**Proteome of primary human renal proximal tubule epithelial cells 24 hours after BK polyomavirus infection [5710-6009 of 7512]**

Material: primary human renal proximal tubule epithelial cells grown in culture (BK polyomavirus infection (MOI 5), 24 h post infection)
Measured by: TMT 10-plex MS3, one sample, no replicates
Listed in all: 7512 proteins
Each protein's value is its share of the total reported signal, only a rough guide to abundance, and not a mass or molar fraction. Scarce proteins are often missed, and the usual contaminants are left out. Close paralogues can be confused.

TNFRSF10B: 28 ppm; FZD1: 28 ppm; RYBP: 28 ppm; ITPKB: 28 ppm; HDDC2: 27 ppm; CCDC115: 27 ppm; USP54: 27 ppm; CCDC12: 27 ppm; SCARB1: 27 ppm; FOXK2: 27 ppm; BOLA1: 27 ppm; TXN2: 27 ppm; TARBP1: 27 ppm; MRPL14: 27 ppm; TTC7B: 27 ppm; RABGGTB: 27 ppm; KGD4: 27 ppm; MST1R: 27 ppm; LIPG: 27 ppm; VKORC1L1: 27 ppm; ARAP2: 27 ppm; IRS2: 27 ppm; SP140: 27 ppm; IFIT2: 27 ppm.
MED6: 27 ppm; MRS2: 27 ppm; ZFPL1: 27 ppm; MOCS2: 27 ppm; RAB24: 27 ppm; CBR4: 27 ppm; MED27: 27 ppm; TTC39A: 27 ppm; C3orf38: 27 ppm; SORL1: 27 ppm; ROBO1: 27 ppm; CHCHD5: 27 ppm; LRP10: 27 ppm; VGF: 27 ppm; MGAT1: 27 ppm; RIOX2: 27 ppm; UBE3B: 27 ppm; KDM6A: 27 ppm; YIPF5: 27 ppm; YEATS4: 27 ppm; MGST1: 27 ppm; ATAD2B: 27 ppm; DYNC2I1: 27 ppm; KAZN: 27 ppm.
DNAJC5: 27 ppm; CEP89: 27 ppm; MIF4GD: 27 ppm; MAPK12: 27 ppm; RPL37: 27 ppm; THSD1: 27 ppm; MAPKAP1: 27 ppm; CRY1: 27 ppm; ZNRF2: 27 ppm; KCTD9: 27 ppm; PPP1R14B: 27 ppm; CA12: 27 ppm; ACYP1: 27 ppm; TMEM248: 27 ppm; FAM171A1: 27 ppm; SLC12A9: 27 ppm; ZMIZ1: 27 ppm; C19orf25: 27 ppm; MEAF6: 27 ppm; C1orf174: 27 ppm; CCDC90B: 27 ppm; BORCS8: 27 ppm; TOMM5: 27 ppm; TRIM11: 27 ppm.
SAP130: 27 ppm; TSSC4: 27 ppm; SLC25A30: 27 ppm; REEP6: 27 ppm; ROGDI: 27 ppm; OSGEPL1: 27 ppm; DSC2: 27 ppm; PTDSS2: 27 ppm; MAST2: 27 ppm; SRXN1: 27 ppm; MAP3K6: 27 ppm; AURKB: 27 ppm; NT5DC3: 27 ppm; FAM204A: 27 ppm; TDP2: 27 ppm; TCHP: 26 ppm; SCAP: 26 ppm; METTL17: 26 ppm; ATF1: 26 ppm; MRGBP: 26 ppm; TYK2: 26 ppm; LDAH: 26 ppm; TSPAN14: 26 ppm; PHKA2: 26 ppm.
PLIN2: 26 ppm; YPEL5: 26 ppm; TSPAN3: 26 ppm; TMEM106B: 26 ppm; RPP21: 26 ppm; DUOX1: 26 ppm; CCDC32: 26 ppm; MTUS1: 26 ppm; ST14: 26 ppm; APPBP2: 26 ppm; SNX10: 26 ppm; SCYL3: 26 ppm; CAMK1D: 26 ppm; KLC3: 26 ppm; BMAL1: 26 ppm; PNMA1: 26 ppm; NEU1: 26 ppm; KIAA0753: 26 ppm; NBEA: 26 ppm; VANGL1: 26 ppm; RNF123: 26 ppm; BRD7: 26 ppm; PRR14L: 26 ppm; SYF2: 26 ppm.
HUS1: 26 ppm; WIPF1: 26 ppm; ERCC4: 26 ppm; RAB2A: 26 ppm; AUH: 26 ppm; GPR108: 26 ppm; CHCHD1: 26 ppm; TRMT61B: 26 ppm; CROCC2: 26 ppm; UBE2V2: 26 ppm; HSD17B7: 26 ppm; VEGFA: 26 ppm; RAC2: 26 ppm; DHCR24: 26 ppm; OPHN1: 26 ppm; GRIP1: 26 ppm; FAM210A: 26 ppm; UBQLN1: 26 ppm; TTI1: 26 ppm; LAMB2: 26 ppm; SRD5A3: 26 ppm; WWP1: 26 ppm; NUDT8: 26 ppm; TNFRSF21: 26 ppm.
SFXN5: 26 ppm; NOC4L: 26 ppm; PM20D2: 26 ppm; GRB7: 26 ppm; NDUFA8: 26 ppm; WWP2: 26 ppm; ZCCHC2: 26 ppm; SLC27A2: 26 ppm; CDC7: 26 ppm; EMC4: 26 ppm; MAEA: 26 ppm; PPP1R35: 26 ppm; MTFR1L: 26 ppm; CDA: 25 ppm; SSH2: 25 ppm; MTERF3: 25 ppm; SDR39U1: 25 ppm; CCDC149: 25 ppm; POLR2C: 25 ppm; FRA10AC1: 25 ppm; CFH: 25 ppm; ALG9: 25 ppm; ARMCX2: 25 ppm; STX6: 25 ppm.
TTI2: 25 ppm; COPZ1: 25 ppm; ACSL6: 25 ppm; PPIP5K1: 25 ppm; SPRY2: 25 ppm; FGFR1OP2: 25 ppm; RRN3: 25 ppm; MMP15: 25 ppm; ZNF770: 25 ppm; CCSER2: 25 ppm; LRRC1: 25 ppm; INO80: 25 ppm; OGDHL: 25 ppm; CDCA7L: 25 ppm; MTMR4: 25 ppm; FBXO11: 25 ppm; POMGNT1: 25 ppm; ABHD17B: 25 ppm; DCAF10: 25 ppm; AGFG2: 25 ppm; UBQLN4: 25 ppm; RPUSD3: 25 ppm; INPP1: 25 ppm; WDR76: 25 ppm.
ENTPD4: 25 ppm; LSM5: 25 ppm; SLC7A1: 25 ppm; COA5: 25 ppm; NAGPA: 25 ppm; TRAF7: 25 ppm; KAT2A: 25 ppm; ASXL2: 25 ppm; GEMIN2: 25 ppm; AP3S1: 25 ppm; OCLN: 25 ppm; GAS2L3: 25 ppm; TRAF4: 25 ppm; NFATC3: 25 ppm; RPS6KC1: 25 ppm; ESRRA: 25 ppm; ATP5F1D: 25 ppm; SLC6A8: 25 ppm; SHROOM3: 25 ppm; MAD2L1: 25 ppm; NFIL3: 25 ppm; RIC8B: 25 ppm; GMEB1: 25 ppm; AIFM2: 25 ppm.
IRAK1: 25 ppm; NARS2: 25 ppm; NEURL4: 25 ppm; CENPV: 25 ppm; TOR3A: 25 ppm; INPP5B: 25 ppm; MAP2K5: 25 ppm; XPR1: 25 ppm; MRPL34: 25 ppm; ECSIT: 25 ppm; ZC3H12C: 25 ppm; HDHD3: 25 ppm; MAPKAPK5: 25 ppm; DYRK1A: 25 ppm; BTRC: 25 ppm; KDM2B: 25 ppm; SAMD9L: 25 ppm; CDC6: 25 ppm; GTF2H3: 25 ppm; HMGN2: 25 ppm; PPP1R8: 25 ppm; PDE10A: 25 ppm; ADAM15: 25 ppm; METAP1D: 25 ppm.
ANTXR2: 25 ppm; PFKFB4: 25 ppm; GOLGA7: 25 ppm; NRK: 24 ppm; IFT56: 24 ppm; INPP5A: 24 ppm; ZFYVE21: 24 ppm; GATAD1: 24 ppm; MRPL20: 24 ppm; NELFCD: 24 ppm; NOL12: 24 ppm; JADE3: 24 ppm; PRMT7: 24 ppm; ZFP36L2: 24 ppm; TAF8: 24 ppm; RNF41: 24 ppm; TPCN1: 24 ppm; RMDN2: 24 ppm; GINM1: 24 ppm; OAS2: 24 ppm; ZNF706: 24 ppm; STXBP5: 24 ppm; C12orf75: 24 ppm; THAP12: 24 ppm.
CUEDC1: 24 ppm; ZNF217: 24 ppm; STARD7: 24 ppm; DCAF16: 24 ppm; ATG4B: 24 ppm; GPN1: 24 ppm; ATAD5: 24 ppm; RNPC3: 24 ppm; CREB1: 24 ppm; DNAJB14: 24 ppm; CLPTM1L: 24 ppm; SIL1: 24 ppm; DPH1: 24 ppm; OMA1: 24 ppm; HERC3: 24 ppm; CDKN2C: 24 ppm; BRCA2: 24 ppm; RAD54L2: 24 ppm; DSTYK: 24 ppm; POU3F3: 24 ppm; ABT1: 24 ppm; PIP4P1: 24 ppm; CHKB: 24 ppm; HINT3: 24 ppm.
AHR: 24 ppm; NDE1: 24 ppm; BOLA2: 24 ppm; SHISA2: 24 ppm; PIN4: 24 ppm; THEMIS2: 24 ppm; Small from BK polyomavirus: 24 ppm; SGK2: 24 ppm; PCDH1: 24 ppm; GPCPD1: 24 ppm; ALPK1: 24 ppm; YIPF6: 24 ppm.